== Protein abundance in human HFFF-TERT fibroblasts 2 h after modified vaccinia Ankara infection [1-207 of 5804] ==

Modified vaccinia Ankara (MVA) is a highly attenuated vaccinia virus strain used as the smallpox and mpox vaccine; it enters human cells and expresses viral genes but cannot complete replication. Telomerase-immortalised human foreskin fibroblasts (HFFF-TERT) were infected at a multiplicity of 5 and harvested 2 h later, early in the viral gene-expression programme.

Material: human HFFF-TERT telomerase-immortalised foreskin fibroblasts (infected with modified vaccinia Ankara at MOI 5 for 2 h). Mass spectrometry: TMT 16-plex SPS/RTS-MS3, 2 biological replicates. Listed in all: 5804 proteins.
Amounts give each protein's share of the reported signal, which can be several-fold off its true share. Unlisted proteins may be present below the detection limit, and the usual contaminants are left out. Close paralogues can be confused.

Gene	Description	Matched species	Abundance (%)
AHNAK	Neuroblast differentiation-associated protein AHNAK	Homo sapiens	1.4
PLEC	Plectin	Homo sapiens	0.64
FLNA	Filamin-A	Homo sapiens	0.56
MYH9	Myosin-9	Homo sapiens	0.49
DYNC1H1	Cytoplasmic dynein 1 heavy chain 1	Homo sapiens	0.43
VCL	Vinculin	Homo sapiens	0.36
COL6A3	Collagen alpha-3(VI) chain	Homo sapiens	0.34
EEF2	Elongation factor 2	Homo sapiens	0.33
VIM	Vimentin	Homo sapiens	0.33
ENO1	Alpha-enolase	Homo sapiens	0.29
FLNC	Filamin-C	Homo sapiens	0.29
LMNA	Prelamin-A/C	Homo sapiens	0.28
PKM	Pyruvate kinase PKM	Homo sapiens	0.28
SPTAN1	Spectrin alpha chain, non-erythrocytic 1	Homo sapiens	0.28
ACAM3000_MVA_121	Major core protein 4a precursor	Vaccinia virus	0.28
HSPA8	Heat shock cognate 71 kDa protein	Homo sapiens	0.27
ACTN1	Alpha-actinin-1	Homo sapiens	0.27
TLN1	Talin-1	Homo sapiens	0.25
GAPDH	Glyceraldehyde-3-phosphate dehydrogenase	Homo sapiens	0.25
HSP90AA1	Heat shock protein HSP 90-alpha	Homo sapiens	0.25
MYOF	Myoferlin	Homo sapiens	0.25
IQGAP1	Ras GTPase-activating-like protein IQGAP1	Homo sapiens	0.24
MAP4	Microtubule-associated protein 4	Homo sapiens	0.23
HSP90B1	Endoplasmin	Homo sapiens	0.23
P4HB	Protein disulfide-isomerase	Homo sapiens	0.22
CLTC	Clathrin heavy chain 1	Homo sapiens	0.22
SPTBN1	Spectrin beta chain, non-erythrocytic 1	Homo sapiens	0.22
ACTA2	Actin, aortic smooth muscle	Homo sapiens	0.21
TUBA1A	Tubulin alpha-1A chain	Homo sapiens	0.21
ANXA6	Annexin A6	Homo sapiens	0.21
PRKDC	DNA-dependent protein kinase catalytic subunit	Homo sapiens	0.2
FN1	Fibronectin	Homo sapiens	0.19
FASN	Fatty acid synthase	Homo sapiens	0.19
LDHA	L-lactate dehydrogenase A chain	Homo sapiens	0.19
HSPD1	60 kDa heat shock protein, mitochondrial	Homo sapiens	0.18
CCT8	T-complex protein 1 subunit theta	Homo sapiens	0.18
MAP1B	Microtubule-associated protein 1B	Homo sapiens	0.18
ACLY	ATP-citrate synthase	Homo sapiens	0.18
ANXA5	Annexin A5	Homo sapiens	0.17
H4C1	Histone H4	Homo sapiens	0.17
TUBB3	Tubulin beta-3 chain	Homo sapiens	0.17
TAGLN	Transgelin	Homo sapiens	0.17
HSPA5	Endoplasmic reticulum chaperone BiP	Homo sapiens	0.17
DST	Dystonin	Homo sapiens	0.17
ACTN4	Alpha-actinin-4	Homo sapiens	0.17
XRCC5	X-ray repair cross-complementing protein 5	Homo sapiens	0.17
NCL	Nucleolin	Homo sapiens	0.17
CFL1	Cofilin-1	Homo sapiens	0.16
RPO132	DNA-directed RNA polymerase 133 kDa polypeptide	Vaccinia virus	0.16
RRBP1	Ribosome-binding protein 1	Homo sapiens	0.16
PGK1	Phosphoglycerate kinase 1	Homo sapiens	0.15
CALR	Calreticulin	Homo sapiens	0.15
PFN1	Profilin-1	Homo sapiens	0.15
EEF1A2	Elongation factor 1-alpha 2	Homo sapiens	0.15
LGALS1	Galectin-1	Homo sapiens	0.15
CCT5	T-complex protein 1 subunit epsilon	Homo sapiens	0.15
UBA1	Ubiquitin-like modifier-activating enzyme 1	Homo sapiens	0.15
PLS3	Plastin-3	Homo sapiens	0.15
EEF1A1	Elongation factor 1-alpha 1	Homo sapiens	0.15
HNRNPM	Heterogeneous nuclear ribonucleoprotein M	Homo sapiens	0.15
HNRNPU	Heterogeneous nuclear ribonucleoprotein U	Homo sapiens	0.14
XRCC6	X-ray repair cross-complementing protein 6	Homo sapiens	0.14
HDLBP	Vigilin	Homo sapiens	0.14
MYH10	Myosin-10	Homo sapiens	0.14
GCN1	Stalled ribosome sensor GCN1	Homo sapiens	0.14
LRPPRC	Leucine-rich PPR motif-containing protein, mitochondrial	Homo sapiens	0.14
EPRS1	Bifunctional glutamate/proline--tRNA ligase	Homo sapiens	0.14
DDB1	DNA damage-binding protein 1	Homo sapiens	0.14
RPL4	Large ribosomal subunit protein uL4	Homo sapiens	0.14
PDIA3	Protein disulfide-isomerase A3	Homo sapiens	0.13
TKT	Transketolase	Homo sapiens	0.13
PRDX1	Peroxiredoxin-1	Homo sapiens	0.13
CKAP4	Cytoskeleton-associated protein 4	Homo sapiens	0.13
MVP	Major vault protein	Homo sapiens	0.13
HSPA9	Stress-70 protein, mitochondrial	Homo sapiens	0.13
AARS1	Alanine--tRNA ligase, cytoplasmic	Homo sapiens	0.13
COPA	Coatomer subunit alpha	Homo sapiens	0.13
CAP1	Adenylyl cyclase-associated protein 1	Homo sapiens	0.13
MVA114	Major core protein 4b	Vaccinia virus	0.13
ALDOA	Fructose-bisphosphate aldolase A	Homo sapiens	0.13
TPI1	Triosephosphate isomerase	Homo sapiens	0.13
HSP90AB1	Heat shock protein HSP 90-beta	Homo sapiens	0.13
AP2B1	AP-2 complex subunit beta	Homo sapiens	0.12
CALD1	Caldesmon	Homo sapiens	0.12
HSPA4	Heat shock 70 kDa protein 4	Homo sapiens	0.12
MSN	Moesin	Homo sapiens	0.12
TALDO1	Transaldolase	Homo sapiens	0.12
PPIA	Peptidyl-prolyl cis-trans isomerase A	Homo sapiens	0.12
RPS3	Small ribosomal subunit protein uS3	Homo sapiens	0.12
RDX	Radixin	Homo sapiens	0.12
DHX9	ATP-dependent RNA helicase A	Homo sapiens	0.12
TFRC	Transferrin receptor protein 1	Homo sapiens	0.11
UGDH	UDP-glucose 6-dehydrogenase	Homo sapiens	0.11
OPG105	DNA-directed RNA polymerase 147 kDa polypeptide	Vaccinia virus	0.11
COL12A1	Collagen alpha-1(XII) chain	Homo sapiens	0.11
LMO7	LIM domain only protein 7	Homo sapiens	0.11
EIF3A	Eukaryotic translation initiation factor 3 subunit A	Homo sapiens	0.11
ANXA1	Annexin A1	Homo sapiens	0.11
ATP5F1A	ATP synthase F(1) complex subunit alpha, mitochondrial	Homo sapiens	0.11
WDR1	WD repeat-containing protein 1	Homo sapiens	0.11
SERPINH1	Serpin H1	Homo sapiens	0.11
CCT3	T-complex protein 1 subunit gamma	Homo sapiens	0.11
CAND1	Cullin-associated NEDD8-dissociated protein 1	Homo sapiens	0.11
FSCN1	Fascin	Homo sapiens	0.11
HSPH1	Heat shock protein 105 kDa	Homo sapiens	0.11
PARP1	Poly [ADP-ribose] polymerase 1	Homo sapiens	0.11
VDAC1	Non-selective voltage-gated ion channel VDAC1	Homo sapiens	0.11
MACF1	Microtubule-actin cross-linking factor 1, isoforms 1/2/3/4/5	Homo sapiens	0.11
EEF1G	Elongation factor 1-gamma	Homo sapiens	0.11
SNRNP200	U5 small nuclear ribonucleoprotein 200 kDa helicase	Homo sapiens	0.11
RPL7A	Large ribosomal subunit protein eL8	Homo sapiens	0.11
LDHB	L-lactate dehydrogenase B chain	Homo sapiens	0.11
COPG1	Coatomer subunit gamma-1	Homo sapiens	0.11
MTHFD1	C-1-tetrahydrofolate synthase, cytoplasmic	Homo sapiens	0.11
H2BC18	Histone H2B type 2-F	Homo sapiens	0.11
RPL3	Large ribosomal subunit protein uL3	Homo sapiens	0.11
IPO5	Importin-5	Homo sapiens	0.11
CCT2	T-complex protein 1 subunit beta	Homo sapiens	0.1
CKAP5	Cytoskeleton-associated protein 5	Homo sapiens	0.1
CCT6A	T-complex protein 1 subunit zeta	Homo sapiens	0.1
KPNB1	Importin subunit beta-1	Homo sapiens	0.1
PSMD1	26S proteasome non-ATPase regulatory subunit 1	Homo sapiens	0.1
HK1	Hexokinase-1	Homo sapiens	0.1
KTN1	Kinectin	Homo sapiens	0.1
UTRN	Utrophin	Homo sapiens	0.1
ITGB1	Integrin beta-1	Homo sapiens	0.1
ACTG1	Actin, cytoplasmic 2	Homo sapiens	0.1
YWHAE	14-3-3 protein epsilon	Homo sapiens	0.1
PDIA4	Protein disulfide-isomerase A4	Homo sapiens	0.1
EIF4G2	Eukaryotic translation initiation factor 4 gamma 2	Homo sapiens	0.1
ATIC	Bifunctional purine biosynthesis protein ATIC	Homo sapiens	0.1
ANPEP	Aminopeptidase N	Homo sapiens	0.099
RPS2	Small ribosomal subunit protein uS5	Homo sapiens	0.099
CCT4	T-complex protein 1 subunit delta	Homo sapiens	0.099
SND1	Staphylococcal nuclease domain-containing protein 1	Homo sapiens	0.099
PA2G4	Proliferation-associated protein 2G4	Homo sapiens	0.099
ILF3	Interleukin enhancer-binding factor 3	Homo sapiens	0.099
EIF5	Eukaryotic translation initiation factor 5	Homo sapiens	0.099
GARS1	Glycine--tRNA ligase	Homo sapiens	0.099
TCP1	T-complex protein 1 subunit alpha	Homo sapiens	0.099
GSN	Gelsolin	Homo sapiens	0.098
DPYSL3	Dihydropyrimidinase-related protein 3	Homo sapiens	0.098
EHD2	EH domain-containing protein 2	Homo sapiens	0.098
HNRNPR	Heterogeneous nuclear ribonucleoprotein R	Homo sapiens	0.098
CCT7	T-complex protein 1 subunit eta	Homo sapiens	0.097
RPN1	Dolichyl-diphosphooligosaccharide--protein glycosyltransferase subunit 1	Homo sapiens	0.097
DPYSL2	Dihydropyrimidinase-related protein 2	Homo sapiens	0.097
PDCD6IP	Programmed cell death 6-interacting protein	Homo sapiens	0.097
STIP1	Stress-induced-phosphoprotein 1	Homo sapiens	0.097
YARS1	Tyrosine--tRNA ligase, cytoplasmic	Homo sapiens	0.097
RPS9	Small ribosomal subunit protein uS4	Homo sapiens	0.096
PRPF8	Pre-mRNA-processing-splicing factor 8	Homo sapiens	0.096
RPLP0	Large ribosomal subunit protein uL10	Homo sapiens	0.096
NPM1	Nucleophosmin	Homo sapiens	0.096
MDH2	Malate dehydrogenase, mitochondrial	Homo sapiens	0.095
CANX	Calnexin	Homo sapiens	0.095
HADHA	Trifunctional enzyme subunit alpha, mitochondrial	Homo sapiens	0.094
CLIC1	Chloride intracellular channel protein 1	Homo sapiens	0.094
TXN	Thioredoxin	Homo sapiens	0.094
RACK1	Small ribosomal subunit protein RACK1	Homo sapiens	0.093
RPS3A	Small ribosomal subunit protein eS1	Homo sapiens	0.093
EEA1	Early endosome antigen 1	Homo sapiens	0.093
CSE1L	Exportin-2	Homo sapiens	0.093
ARCN1	Coatomer subunit delta	Homo sapiens	0.092
SEPTIN9	Septin-9	Homo sapiens	0.092
TPM3	Tropomyosin alpha-3 chain	Homo sapiens	0.092
RPL7	Large ribosomal subunit protein uL30	Homo sapiens	0.092
GANAB	Neutral alpha-glucosidase AB	Homo sapiens	0.092
PSME1	Proteasome activator complex subunit 1	Homo sapiens	0.092
TAGLN2	Transgelin-2	Homo sapiens	0.091
EIF3B	Eukaryotic translation initiation factor 3 subunit B	Homo sapiens	0.091
DSTN	Destrin	Homo sapiens	0.091
CORO1C	Coronin-1C	Homo sapiens	0.09
TARS1	Threonine--tRNA ligase 1, cytoplasmic	Homo sapiens	0.09
HNRNPL	Heterogeneous nuclear ribonucleoprotein L	Homo sapiens	0.09
NUMA1	Nuclear mitotic apparatus protein 1	Homo sapiens	0.09
XPO1	Exportin-1	Homo sapiens	0.089
TRIM28	Transcription intermediary factor 1-beta	Homo sapiens	0.089
RARS1	Arginine--tRNA ligase, cytoplasmic	Homo sapiens	0.089
NME2	Nucleoside diphosphate kinase B	Homo sapiens	0.089
VCP	Transitional endoplasmic reticulum ATPase	Homo sapiens	0.088
G6PD	Glucose-6-phosphate 1-dehydrogenase	Homo sapiens	0.088
GDI2	Rab GDP dissociation inhibitor beta	Homo sapiens	0.087
PABPC4	Polyadenylate-binding protein 4	Homo sapiens	0.087
COPB1	Coatomer subunit beta	Homo sapiens	0.087
SSB	Lupus La protein	Homo sapiens	0.086
TUBB4B	Tubulin beta-4B chain	Homo sapiens	0.086
EIF4G1	Eukaryotic translation initiation factor 4 gamma 1	Homo sapiens	0.086
RPS16	Small ribosomal subunit protein uS9	Homo sapiens	0.085
TPM4	Tropomyosin alpha-4 chain	Homo sapiens	0.085
DDX17	Probable ATP-dependent RNA helicase DDX17	Homo sapiens	0.085
DDX1	ATP-dependent RNA helicase DDX1	Homo sapiens	0.085
NQO1	NAD(P)H dehydrogenase [quinone] 1	Homo sapiens	0.084
NES	Nestin	Homo sapiens	0.083
TNPO1	Transportin-1	Homo sapiens	0.083
HNRNPK	Heterogeneous nuclear ribonucleoprotein K	Homo sapiens	0.083
PARK7	Parkinson disease protein 7	Homo sapiens	0.083
PGD	6-phosphogluconate dehydrogenase, decarboxylating	Homo sapiens	0.083
PFKP	ATP-dependent 6-phosphofructokinase, platelet type	Homo sapiens	0.083
FLNB	Filamin-B	Homo sapiens	0.083
CLIC4	Chloride intracellular channel protein 4	Homo sapiens	0.082
RPL24	Large ribosomal subunit protein eL24	Homo sapiens	0.082
RANBP2	E3 SUMO-protein ligase RanBP2	Homo sapiens	0.082
UCHL1	Ubiquitin carboxyl-terminal hydrolase isozyme L1	Homo sapiens	0.082
HSPA1B	Heat shock 70 kDa protein 1B	Homo sapiens	0.082
ATP5F1B	ATP synthase F(1) complex subunit beta, mitochondrial	Homo sapiens	0.081
DDX5	Probable ATP-dependent RNA helicase DDX5	Homo sapiens	0.081

Apart from the usual fibroblast cytoskeletal proteins, the viral major core protein 4a and the 133 kDa viral RNA polymerase subunit already rank among the most abundant proteins. At 2 h these most likely come largely from the incoming virus particles, since core proteins are packaged in virions.